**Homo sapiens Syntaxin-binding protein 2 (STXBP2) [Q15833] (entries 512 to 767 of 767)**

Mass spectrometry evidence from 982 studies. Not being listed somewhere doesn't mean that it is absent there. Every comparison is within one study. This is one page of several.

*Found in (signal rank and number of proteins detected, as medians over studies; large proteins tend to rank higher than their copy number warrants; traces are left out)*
HEK293T cells	no. 3000 of 5700 (32 studies, middle half 2300 to 3600)
brain endothelial cells	no. 3700 of 8500 (1 study)
T-REx-293 cells	no. 3300 of 7100 (2 studies, 3300 to 3400)
RKO cells	no. 3400 of 7000 (5 studies, 2700 to 4300)
GAMG cells	no. 3400 of 7000 (2 studies, 3200 to 3600)
BT-474 cells	no. 2800 of 4800 (1 study)
HAP1 cells	no. 3500 of 7400 (6 studies, 2800 to 4800)
craniopharyngioma	no. 2500 of 3600 (1 study)
KURAMOCHI cells	no. 3000 of 5100 (1 study)
MRC-5 cells	no. 3200 of 5900 (1 study)
mesenchymal stem cells	no. 3500 of 6900 (2 studies, 2800 to 4100)
naive pluripotent stem cells	no. 2700 of 4300 (1 study)
LP-1 cells	no. 3900 of 8100 (1 study)
293T cells (Homo sapiens with Severe acute respiratory syndrome coronavirus 2)	no. 3700 of 7600 (1 study)
A2780 cells	no. 3700 of 7600 (2 studies, 2800 to 4600)
HUVEC	no. 3500 of 6500 (5 studies, 1600 to 4200)
iPSC-derived midbrain progenitor cells	no. 3600 of 6700 (1 study)
foreskin fibroblasts	no. 3700 of 7200 (1 study)
MRC-5 cells (Homo sapiens with Simian adenovirus Y25 with Severe acute respiratory syndrome coronavirus 2)	no. 3400 of 5900 (1 study)
Huh7 xenograft tumor (Homo sapiens with Mus musculus)	no. 2900 of 4400 (1 study)
hepatocytes	no. 3200 of 5200 (1 study)
Panc-1 cells	no. 3700 of 7200 (4 studies, 2700 to 4300)
HFFF2 cells	no. 3700 of 6700 (1 study)
SK-MEL-239 cells	no. 3100 of 4700 (1 study)
pluripotent stem cells	no. 3400 of 5600 (1 study)
ERα-CALUX cells	no. 3200 of 4700 (1 study)
HEK293T cells (Homo sapiens with Severe acute respiratory syndrome coronavirus 2)	no. 3400 of 5200 (1 study)
1321N1 cells	no. 4900 of 11000 (1 study)
HLE-B3 cells	no. 3200 of 4600 (1 study)
cerebral organoids	no. 3800 of 6500 (4 studies, 2000 to 4800)
pericytes	no. 3900 of 6500 (1 study)
A375 cells	no. 4400 of 8600 (2 studies, 3900 to 5000)
skin tumor	no. 4000 of 6500 (1 study)
glioblastoma	no. 4600 of 8300 (2 studies, 3900 to 5200)
pericytes (Homo sapiens with Human immunodeficiency virus 1 with Severe acute respiratory syndrome coronavirus 2)	no. 4100 of 6500 (1 study)
osteoblasts	no. 4300 of 7100 (1 study)
pericytes (Homo sapiens with Severe acute respiratory syndrome coronavirus 2)	no. 4200 of 6500 (1 study)
SK-N-BE(2) cells	no. 4600 of 7600 (1 study)
osteosarcoma cells	no. 4400 of 7100 (1 study)
mesangial cells	no. 4500 of 6800 (1 study)
U1 cells (Homo sapiens with Human immunodeficiency virus 1)	no. 4500 of 6400 (1 study)
VCaP cells	no. 4800 of 7100 (1 study)
thoracic aorta	no. 4700 of 6800 (1 study)
bone marrow mesenchymal stem cells	no. 4900 of 7100 (1 study)
mammary xenograft tumor (Homo sapiens with Mus musculus)	no. 5400 of 8300 (1 study)

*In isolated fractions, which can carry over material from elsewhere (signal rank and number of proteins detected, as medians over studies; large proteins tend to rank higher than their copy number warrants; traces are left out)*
platelets, extracellular vesicles	no. 62 of 810 (1 study)
K562 cells, lysosomal insoluble fraction	no. 140 of 3600 (1 study)
Caco-2 cells, extracellular vesicles	no. 98 of 1700 (1 study)
K562 cells, lysosomes	no. 160 of 3700 (1 study)
seminal plasma, extracellular vesicles	no. 170 of 2200 (1 study)
Ewing sarcoma xenograft tumors, plasma membrane (Homo sapiens with Mus musculus)	no. 190 of 1800 (1 study)
nasal epithelial cells, mucus	no. 300 of 4000 (1 study)
blood plasma, extracellular vesicles	no. 220 of 2000 (4 studies, 200 to 280)
HepG2 cells, mitochondria	no. 200 of 1700 (1 study)
bronchial epithelial cells, mucus	no. 330 of 4000 (1 study)
platelets, secretome	no. 230 of 1900 (1 study)
Caco-2 cells, membranes	no. 290 of 2600 (1 study)
amniotic fluid, extracellular vesicles	no. 420 of 3400 (3 studies, 180 to 440)
neutrophils, cytosol	no. 280 of 1500 (1 study)
primary NK cells, extracellular vesicles	no. 310 of 1700 (1 study)
K562 cells, mitochondria	no. 420 of 3100 (1 study)
saliva, extracellular vesicles	no. 260 of 1100 (1 study)
urine, extracellular vesicles	no. 310 of 1300 (4 studies, 240 to 350)
HCT116 cells, membranes	no. 520 of 3800 (1 study)
MDA-MB-231 cells, extracellular vesicles	no. 410 of 2000 (3 studies, 350 to 600)
hemodialysis filter membrane eluate, eluate	no. 290 of 1000 (1 study)
ascites, extracellular vesicles	no. 510 of 2900 (1 study)
HCT116 cells, cytoplasm	no. 530 of 2700 (1 study)
cardiac progenitor cells, extracellular vesicles	no. 380 of 1300 (1 study)
SW480 cells, extracellular vesicles	no. 490 of 2000 (1 study)
U2OS cells, mitochondrial membranes	no. 660 of 3600 (1 study)
K562 cells, NP-40-soluble fraction	no. 820 of 5400 (1 study)
MOLM-14 cells, extracellular vesicles	no. 600 of 2800 (1 study)
A549 cells, late endosomes (Homo sapiens with Influenza A virus)	no. 970 of 7200 (1 study)
neuroblastoma xenograft, plasma membrane	no. 820 of 4400 (1 study)
MCF10A cells, extracellular vesicles	no. 560 of 2100 (1 study)
K562 cells, mitochondria insoluble fraction	no. 650 of 2700 (1 study)
PANC-1 cells, extracellular vesicles	no. 640 of 2500 (1 study)
MDA-MB-231 cells, sheddome supernatant	no. 580 of 2100 (1 study)
C91/PL cells, virions (Homo sapiens with Human T-lymphotropic virus 1)	no. 600 of 2100 (1 study)
retinal pigment epithelium, mitochondria-enriched fraction	no. 900 of 4100 (1 study)
A549 cells, early endosomes (Homo sapiens with Influenza A virus)	no. 1300 of 7400 (1 study)
HEK293T cells, extracellular vesicles	no. 940 of 4200 (1 study)
Jurkat cells, extracellular vesicles	no. 1000 of 4600 (1 study)
Expi293F cells, extracellular vesicles	no. 840 of 2900 (1 study)
HBEC34-KT cells, culture medium	no. 1200 of 5000 (1 study)
SK-N-AS cells, plasma membrane	no. 1200 of 4400 (1 study)
PC-3 cells, membranes	no. 1300 of 4600 (1 study)
LS1034 cells, culture medium	no. 1600 of 5700 (1 study)
HEK293T cells, microsomes	no. 1700 of 6400 (1 study)

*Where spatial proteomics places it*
plasma membrane	U2OS cells, HEK293 cells, A549 cells
cytosol	NCI-H1975 cells, THP-1 cells

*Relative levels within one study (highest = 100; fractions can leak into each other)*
kidney cancer cell lines 100, pleura cancer cell lines 78, large intestine cancer cell lines 71, breast cancer cell lines 67, down to central nervous system cancer cell lines 11
PC-3 cells 100, ABC-1 cells 57, RERF-LC-KJ cells 17
hCMEC/D3 cells plasma membrane 100, hCMEC/D3 cells crude membranes 61, HBMEC/ciB cells plasma membrane 15, HBMEC/ciB cells crude membranes 14
SUM185PE cells 100, MDA-MB-453 cells 81, MDA-MB-468 cells 76, MDA-MB-231 cells 70, down to BT-549 cells 36
Kupffer cells 100, hepatic stellate cells 6, liver sinusoidal endothelial cells 6, hepatocytes 4
induced pluripotent stem cells 100, embryoid bodies 92, foreskin fibroblasts 43
HT-29 cells 100, induced pluripotent stem cells 59, RKO cells 35
embryoid bodies 100, embryonic stem cells 56, foreskin fibroblasts 51
Mono-Mac-6 cells 100, MM6 cells 80, MM1 cells 79, SET-2 cells 74, down to RS4;11 cells 19
TALL-104 cells 100, MOLT-16 cells 45, COG-LL-356h cells 39, CCRF-SB cells 34, down to HPB-ALL cells 9
Caco-2 cells membranes 100, PNT2 cells membranes 7
induced pluripotent stem cells 100, iPSC-derived endothelial cells 30, HUVEC 19
Jurkat cells 100, CAL-33 cells 74, HEK293T cells 34, SK-N-AS cells 14
HCT116 cells 100, HEK293T cells 46, U2OS cells 45, RPE1 cells 3
SNU-182 cells 100, SNU-387 cells 95, PH5CH hepatocytes 77, HuH-6 cells 72, down to HLF cells 7
K562 cells 100, A431 cells 72, NCI-H1975 cells 59, MCF7 cells 58, down to SK-MEL-2 cells 43
AsPC-1 cells 100, Panc 10.05 cells 86, SW1990 cells 61, HPAC cells 52, down to PANC-1 cells 20
K562 cells 100, Jurkat cells 80, MCF7 cells 52, HEK293 cells 40, down to GAMG cells 12
SNU-182 cells 100, SNU-387 cells 94, PH5CM-LTb1 cells 80, PH5CH cells 77, down to HLF cells 7
NCI-H1975 cells culture medium 100, NCI-H23 cells culture medium 41, NCI-H1437 cells culture medium 29
SK-OV-3 cells 100, CaOV3 cells 55, JHOC-5 cells 50, IGROV1 cells 49, down to ES-2 cells 12
MOLM-16 cells 100, NOMO-1 cells 31, K562 cells 22
fractions of HEK293T cells: microsomes 100, whole 49, REEP5-positive ER membrane vesicles 36
fractions of HEK293T cells: microsomes 100, whole 68, SEC61b-positive ER membrane vesicles 35
fractions of MDA-MB-231 cells: small extracellular vesicles 100, motile vesicles 50, large extracellular vesicles 38, blebbisomes 30

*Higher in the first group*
4 Gy ionizing radiation vs unirradiated, both PRDX6 knockdown, in human A549 lung carcinoma cells: 1.6x (n=3)
adrenocortical tumour vs normal adrenal tissue, in adrenal gland tissue from children: 1.6x (n=32)
osteogenic induction for 14 days vs growth medium (day 0), mock control cells, in human ASC/TERT1 adipose-derived mesenchymal stem cells carrying an empty vector: quantified only in mock day 14 (n=3)
activated platelet-rich plasma vs platelet-poor plasma, in blood plasma fractions of elderly patients after depletion of abundant proteins: 1.8x (n=32)
triple-negative breast tumor vs matched adjacent non-tumor tissue, in surgically resected breast tissue from patients with triple-negative breast cancer: 1.6x (n=9)
embryoid body differentiation vs undifferentiated stem cells, in embryoid bodies differentiated from human HS980 embryonic stem cells vs human HS980 embryonic stem cells: 1.8x (n=3)
gefitinib-resistant HCC827/GR vs parental HCC827, in human HCC827 lung adenocarcinoma cells: 1.5x (n=3)
miR-195-5p mimic vs negative control mimic, in human HCT116 colorectal cancer cells: 1.5x (n=3)
COX6B1 knockout vs wild type, in human HEK293 cells: 1.8x (n=3)
ATP5F1B knockout vs wild type, in human HEK293 cells: 1.8x (n=3)
hypoxia (1% O2, 1 week) vs normoxia (21% O2), in human HEK293 wild-type cells: 1.6x (n=3)
TSPAN2 overexpression vs CD63 overexpression, in extracellular vesicles from human HEK-293T cells: 1.7x (n=3)
MG132 vs DMSO in cysteine-free medium, in human HEK293T cells: 2.3x (n=4)
14 days on 2D polystyrene vs day 0, in CD34-positive hematopoietic stem cells from mobilized peripheral blood of healthy donors, expanded in vitro: 1.6x (n=4)
14 days on 3D PDMS scaffolds vs day 0, in CD34-positive hematopoietic stem cells from mobilized peripheral blood of healthy donors, expanded in vitro: 1.6x (n=4)
day 12 of hepatogenic differentiation vs day 0 undifferentiated, in human induced pluripotent stem cells undergoing hepatogenic differentiation: 3.9x (n=4)
day 12 of HC3X differentiation vs day 0 undifferentiated, in human induced pluripotent stem cells undergoing hepatogenic differentiation: 4.2x (n=4)
day 20 of HC3X differentiation vs day 0 undifferentiated, in human induced pluripotent stem cells undergoing hepatogenic differentiation: 5.4x (n=4)
HCMV infection (72 h) vs mock, in wild-type cells, in human HFF-1 foreskin fibroblasts: 2.7x (n=4)
HCMV infection (72 h) vs mock, in ZAP knockout cells, in human HFF-1 foreskin fibroblasts: quantified only in KO HCMV 72h (n=4)
PHD2 and GSTP1 double knockout vs control, in human HT29 colorectal cancer cells: 1.5x (n=3)
replicative senescent vs proliferative, in NP-40-insoluble fraction of human IMR90 lung fibroblasts: 1.5x (n=4)
replicative senescent vs proliferative, both ATP-supplemented, in NP-40-insoluble fraction of human IMR90 lung fibroblasts: 1.5x (n=4)
replicative senescent vs proliferative, in total lysate of human IMR90 lung fibroblasts: 1.5x (n=4)
replicative senescence vs proliferative cells, in human IMR90 lung fibroblasts: 1.6x (n=4)
replicative senescence vs proliferative, in human IMR90 lung fibroblasts: 1.7x (n=4)
replicative senescence vs proliferative, both treated with 8 uM Bortezomib for 4 h, in human IMR90 lung fibroblasts: 1.8x (n=4)
induced hepatocytes vs iPSCs, both control, in induced hepatocytes differentiated from human iPSCs in culture vs human induced pluripotent stem cells: 4.6x (n=5)
day 2 vs day 0 of neuronal differentiation, in H9 human embryonic stem cells differentiating into induced neurons by NGN2 induction: 1.6x (n=2)
9 days of differentiation vs undifferentiated iPSCs, in human iPSC-derived NGN2-induced glial-free excitatory neurons (igNeurons) differentiated from iPSCs: 1.7x (n=3)
day 15 vs day 9 of differentiation, in human iPSC-derived NGN2-induced glial-free excitatory neurons (igNeurons) differentiated from iPSCs: 1.6x (n=3)
day 40 neurons vs undifferentiated iPSCs, in human iPSC-derived NGN2-induced glial-free excitatory neurons (igNeurons) differentiated from iPSCs: 5.5x (n=3)
iPSC 201B7 vs parental dermal fibroblasts, in human induced pluripotent stem cells 201B7 vs human dermal fibroblasts HDF1388 in culture: 5.3x (n=3)
Crohn's disease vs healthy control, in intestinal biopsies (ileum or colon) from newly diagnosed, treatment-naive patients and healthy controls: 1.8x (n=67)
day 17 of differentiation vs day 0, in human induced pluripotent stem cells differentiated into keratinocytes in culture: 2.5x (n=5)
day 3 vs day 0 of doxycycline-induced NGN3 differentiation, in human NGN3-inducible iPSC-derived neurons (NGN3m line) differentiated in culture: 1.9x (n=3)
day 9 of differentiation vs day 0 iPSCs, in human Ff-I01 iPSCs differentiated into hepatocyte-like cells in 2D culture: 1.8x (n=3)
day 11 of differentiation vs day 0 iPSCs, in human Ff-I01 iPSCs differentiated into hepatocyte-like cells in 2D culture: 1.9x (n=3)
day 13 of differentiation vs day 0 iPSCs, in human Ff-I01 iPSCs differentiated into hepatocyte-like cells in 2D culture: 2.7x (n=3)
day 17 of differentiation vs day 0 iPSCs, in human Ff-I01 iPSCs differentiated into hepatocyte-like cells in 2D culture: 4.1x (n=2)
day 21 of differentiation vs day 0 iPSCs, in human Ff-I01 iPSCs differentiated into hepatocyte-like cells in 2D culture: 4.1x (n=3)
basal-out suspension culture vs Matrigel culture, both in differentiation medium for 6 days, in human jejunal enteroids derived from adult stem cells: 1.6x (n=4)
apical-out suspension culture vs Matrigel culture, both in differentiation medium for 6 days, in human jejunal enteroids derived from adult stem cells: 1.9x (n=4)
MYLIP knockdown vs non-targeting control, in lysosomes isolated by Lyso-IP from human K562 CRISPRi cells (total lysosomal extract): 1.9x (n=3)
lymphocyte-rich hepatocellular carcinoma vs adjacent normal tissue, in formalin-fixed paraffin-embedded liver tissue from patients with hepatocellular carcinoma: 1.9x (n=13)
10 nM R1881 vs ethanol vehicle, in human LNCaP cells grown in charcoal-stripped serum medium: 2.5x (n=3)
TGF-β1 (10 days) vs untreated, in human MCF10A cells: 1.3x (n=2)
STARD7 shRNA knockdown vs control shRNA, in human MCF7 breast cancer cells: 1.7x (n=3)
CD44 siRNA knockdown vs control, in human MDA-MB-231 breast cancer cells: 1.3x (n=3)
palbociclib (7 days) vs DMSO, in serum-containing medium, in human MDA-MB-231 breast cancer cells: 1.3x (n=2)
MDA-MB-231 triple-negative breast cancer cells vs non-tumorigenic MCF-10A cells, in human MDA-MB-231 breast cancer cells vs human MCF-10A breast epithelial cells: 3.4x (n=9)
interferon gamma (M1 polarisation) vs M-CSF-only control, in surface proteins of human monocyte-derived macrophages differentiated in culture from CD14+ blood monocytes: 2.7x (n=2)
pancreatic ductal adenocarcinoma vs normal, in formalin-fixed paraffin-embedded pancreas tissue from people: 1.8x (n=9)
500 nM brequinar (7 days) vs DMSO, in human PaTu-8902 pancreatic cancer cells: 1.5x (n=3)
5 uM brequinar (7 days) vs DMSO, in human PaTu-8902 pancreatic cancer cells: 1.8x (n=3)
PC3 prostate cancer cells vs benign RWPE-1 cells, both in MEM, in human PC3 prostate cancer cells vs human RWPE-1 benign prostate epithelial cells: 2.1x (n=3)
rosiglitazone vs DMSO (8 days), in in vitro differentiated human SGBS adipocytes: 1.5x (n=3)
periprosthetic joint infection vs non-infectious arthroplasty failure, in sonicate fluid from arthroplasty components removed at revision surgery from people: 3.1x (n=24)
TNF plus cycloheximide (4 h) vs before treatment, in culture supernatant of human THP-1 cells: 2.3x (n=4)
TNF plus cycloheximide (24 h) vs before treatment, in culture supernatant of human THP-1 cells: 3.9x (n=4)
U266 EVs vs MM.1s EVs, in extracellular vesicles from human U266 multiple myeloma cells vs extracellular vesicles from human MM.1s multiple myeloma cells: 3.9x (n=3)
H2O2 (60 min) vs untreated, in chromatin fraction of human U2OS cells: 1.5x (n=4)
1 mM glyoxal (48 h) vs untreated, in primary human umbilical vein endothelial cells (HUVEC): 1.8x (n=4)
reconditioning with whole blood vs decellularized, in tissue-engineered human veins: 2.9x (n=15)

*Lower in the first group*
7 days storage vs immediate processing, citrate tube, in large extracellular vesicles isolated from blood plasma of healthy adults: 3.5x (n=3)
paraquat (100 µM, 24 h) vs untreated, in primary human brain microvascular endothelial cells: 1.6x (n=3)
BT-549 triple-negative breast cancer cells vs non-tumorigenic MCF-10A cells, in human BT-549 breast cancer cells vs human MCF-10A breast epithelial cells: 5.8x (n=9)
cortical organoids (IDMA medium) vs undifferentiated iPSCs, in 10-week cortical organoids differentiated from human induced pluripotent stem cells vs human induced pluripotent stem cells (UCLiOO017-A-1 line): quantified only in iPSC (n=3)
3D bioreactor vs 2D plate culture, supermeres, in conditioned medium of human DiFi colorectal cancer cells: 9x (n=3)
auranofin vs untreated control, in human HCT116 colorectal carcinoma cells: 1.6x (n=3)
0.2 mM CoCl2 (24 h) vs untreated, in human HEK293T cells: 2x (n=3)
MARCHF6 knockout vs non-targeting control, in human HEK293T cells: 1.4x (n=3)
HNF4A DNA-binding domain deletion vs wild type, at day 16, in immature hepatocytes (day 16 of differentiation) derived from human embryonic stem cells: 1.5x (n=4)
day 6 vs day 0 of neuronal differentiation, in H9 human embryonic stem cells differentiating into induced neurons by NGN2 induction: 3.5x (n=2)
day 8 vs day 0 of neuronal differentiation, in H9 human embryonic stem cells differentiating into induced neurons by NGN2 induction: 6.5x (n=2)
day 10 vs day 0 of neuronal differentiation, in H9 human embryonic stem cells differentiating into induced neurons by NGN2 induction: 9.4x (n=2)
day 12 vs day 0 of neuronal differentiation, in H9 human embryonic stem cells differentiating into induced neurons by NGN2 induction: 12x (n=2)
day 7 of neuronal induction vs undifferentiated iPSCs, in human iPSC-derived cells carrying doxycycline-inducible NGN2, cultured feeder-free: 6x (n=3)
day 14 of neuronal induction vs undifferentiated iPSCs, in human iPSC-derived cells carrying doxycycline-inducible NGN2, cultured feeder-free: 7.7x (n=3)
day 60 vs day 5 of maturation, cTnC D65A mutant, in human iPSC-derived cardiomyocytes: 4.3x (n=3)
iPSC-derived endothelial cells (day 21) vs undifferentiated iPSCs, in human iPSC-derived endothelial cells vs human induced pluripotent stem cells: 2.5x (n=3)
day 3 of neuronal differentiation vs undifferentiated iPSCs, in human KOLF2.1J iPSCs differentiated into neurons in culture: 1.8x (n=5)
day 7 of neuronal differentiation vs undifferentiated iPSCs, in human KOLF2.1J iPSCs differentiated into neurons in culture: 12x (n=5)
day 10 of neuronal differentiation vs undifferentiated iPSCs, in human KOLF2.1J iPSCs differentiated into neurons in culture: 30x (n=5)
day 14 of neuronal differentiation vs undifferentiated iPSCs, in human KOLF2.1J iPSCs differentiated into neurons in culture: 110x (n=5)
day 21 of neuronal differentiation vs undifferentiated iPSCs, in human KOLF2.1J iPSCs differentiated into neurons in culture: quantified only in day 0 (n=5)
day 5 vs day 3 of doxycycline-induced NGN3 differentiation, in human NGN3-inducible iPSC-derived neurons (NGN3m line) differentiated in culture: 2.4x (n=3)
chronic BRAF-inhibitor resistant vs parental, both DMSO-treated, in human K029A melanoma cells: 9.4x (n=3)
heat shock (2 h recovery) vs mock shock, in NP-40-soluble proteins of human K562 cells: 1.3x (n=3)
ATP6V1E1 knockdown vs non-targeting control, in lysosomes isolated by Lyso-IP from human K562 CRISPRi cells (total lysosomal extract): 1.5x (n=3)
day 34 vs day 22 of differentiation, in kidney organoids differentiated from human induced pluripotent stem cells: 4.9x (n=3)
LNCaP prostate cancer cells vs benign RWPE-1 cells, both in MEM, in human LNCaP prostate cancer cells vs human RWPE-1 benign prostate epithelial cells: 2.3x (n=3)
lung tumor vs normal tumor-adjacent tissue, in lung tissue of non-small cell lung cancer patients: 1.5x (n=25)
CL1-5 cell line vs CL1-0 cell line, in membrane proteins from human lung adenocarcinoma cell lines: 1.6x (n=3)
tamoxifen-resistant (TAMR) vs parental, both serum-starved and unstimulated, in human MCF7 breast cancer cells: 1.6x (n=3)
tamoxifen-resistant (TAMR) cells with 4-hydroxytamoxifen vs parental cells in normal medium, in human MCF7 breast cancer cells: 1.6x (n=3)
doxycycline-induced EWSR1-FLI1 knockdown vs untreated, in human MHH-ES-1 Ewing sarcoma cells with doxycycline-inducible EWSR1-FLI1 shRNA: 2.1x (n=3)
differentiation time point 10 vs time point 1, in human iPSC-derived patterned motor neurons: 4.3x (n=2)
MZ1-resistant vs parental, in human SUM159 breast cancer cells: 5.8x (n=4)
chronic vs acute stimulation at day 8, in in vitro stimulated primary human T cells: 1.6x (n=3)
early-onset Alzheimer's disease vs age-matched cognitively unimpaired younger controls, in post-mortem middle temporal lobe grey matter from human donors: 1.6x (n=11)
TBXT-inhibiting DARPin D4 vs control DARPin E3_5, both with non-targeting sgRNA, in human UM-Chor1 chordoma cells expressing Cas9: 2.2x (n=3)
TBXT-inhibiting DARPin D4 vs control DARPin E3_5, both with IGFBP3 knockout, in human UM-Chor1 chordoma cells expressing Cas9: 1.7x (n=3)
TA shRNA knockdown vs no knockdown, both with doxycycline for 9 days, in human WaGa Merkel cell carcinoma cells: 2.1x (n=3)

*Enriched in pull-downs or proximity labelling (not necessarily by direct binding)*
2E7 antibody pull-down vs control IgG pull-down, both with in situ crosslinking, in antibody pull-downs from live cultured human cells: quantified only in 2E7 crosslinked (n=2)
HA lysosome IP vs FLAG control IP, both DMSO-treated, in lysosome immunoprecipitates (LysoIP, HA-tagged) from patient-derived glioblastoma stem-like cells vs FLAG-tag control immunoprecipitates from patient-derived glioblastoma stem-like cells: 2.6x (n=4)
EPHB6-BirA*-FLAG pull-down vs YFP-BirA*-FLAG control, in streptavidin pull-downs from human Flp-In T-REx HEK293 cells expressing BirA* fusion proteins, treated with tetracycline and biotin: quantified only in EPHB6 bait (n=3)
TMEM192-3xHA vs TMEM192-2xFLAG IP, in parental cells, in lysosome immunoprecipitations from human 293T cells expressing tagged TMEM192: 3.2x (n=4)
TMEM192-3xHA vs TMEM192-2xFLAG IP, in TECPR2 mutant cells, in lysosome immunoprecipitations from human 293T cells expressing tagged TMEM192: 2.7x (n=4)
galectin-9 IP vs isotype IgG IP, in anti-galectin-9 immunoprecipitates from human monocyte-derived dendritic cells vs anti-IgG isotype control immunoprecipitates from human monocyte-derived dendritic cells: 5.4x (n=3)

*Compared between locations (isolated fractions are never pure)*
immune-enriched vs tumor-enriched cellular neighborhood, in archival FFPE triple-negative breast cancer tissue, laser-microdissected cellular neighborhoods: 2.5x higher (n=4)
P1 subpopulation vs unfractionated bulk sEVs, in Homo sapiens cardiac progenitor cells extracellular vesicles: 1.8x higher (n=4)
P1 vs P2 subpopulation, in small extracellular vesicles from human cardiac progenitor cell cultures, SEC-separated: 3.9x higher (n=4)
fibroblastic foci vs IPF alveoli, in laser-capture microdissected formalin-fixed lung tissue from humans: 3.2x lower (n=12)
fibroblasts vs iPSCs, in Homo sapiens: 2.3x lower (n=3)
HBMEC/ciB vs hCMEC/D3 plasma membrane, in Homo sapiens plasma membrane: 6.7x lower (n=3)
plasma membrane vs crude membrane in hCMEC/D3 cells, in Homo sapiens hCMEC/D3 cells: 1.6x higher (n=3)
nuclear fraction vs cytoplasmic fraction, in Homo sapiens HEK293F cells: 2.3x lower (n=4)
microsomes vs cell lysate, in human HEK293T cells expressing cleavable epitope-tagged REEP5: 1.7x higher (n=3)
microsomes vs cell lysate, in human HEK293T cells expressing cleavable epitope-tagged SEC61b: 1.4x higher (n=3)
HT-29 cells vs iPSCs, in Homo sapiens: 1.7x higher (n=3)
HUVECs vs iPSCs, in Homo sapiens: 5.2x lower (n=3)
100,000 g pellet vs 10,000 g pellet, in extracellular vesicles from conditioned medium of human Jurkat cells: 1.7x higher (n=3)
KURAMOCHI vs CAOV3 cells, in Homo sapiens: 1.7x lower (n=6)
low-density vs normal-density neutrophils, both from G-CSF-treated donors, in Homo sapiens: 1.8x lower (n=6)
MoVes vs small EVs, in extracellular vesicles from human MDA-MB-231 breast cancer cells: 1.9x lower (n=3)
monocytes vs CD8+ T cells, in Homo sapiens: 7.3x higher (n=4)
RKO cells vs iPSCs, in Homo sapiens: 1.7x lower (n=3)
small extracellular vesicles vs cell lysate, in human SW480 colorectal cancer cells: quantified only in SW480 sEV (n=3)
large extracellular vesicles vs cell lysate, in human SW480 colorectal cancer cells: quantified only in SW480 lEV (n=3)
small membrane-bound remnants vs cell lysate, in human SW480 colorectal cancer cells: quantified only in SW480 sMB-R (n=3)
small extracellular vesicles vs cell lysate, in human SW620 colorectal cancer cells: quantified only in SW620 sEV (n=3)
large extracellular vesicles vs cell lysate, in human SW620 colorectal cancer cells: quantified only in SW620 lEV (n=3)
small membrane-bound remnants vs cell lysate, in human SW620 colorectal cancer cells: quantified only in SW620 sMB-R (n=3)
extracellular vesicles vs whole cell lysate, in Homo sapiens trophectoderm stem cells: 5.1x higher (n=6)
whole adipose tissue vs stromal vascular fraction, in Homo sapiens: 2.3x lower (n=7)

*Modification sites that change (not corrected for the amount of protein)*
S360 phosphorylation (Q15833): SCF (30 min) vs untreated, in human skin-derived mast cells cultured from skin: 6.1x lower (n=3)
S360 phosphorylation (Q15833): SCF (30 min) vs untreated, in human skin-derived mast cells cultured from foreskin tissue: 6.1x lower (n=3)
T216 phosphorylation (Q15833): MRTX1257 (24 h) vs DMSO, in human SW837 colorectal cancer cells: 1.4x higher (n=4)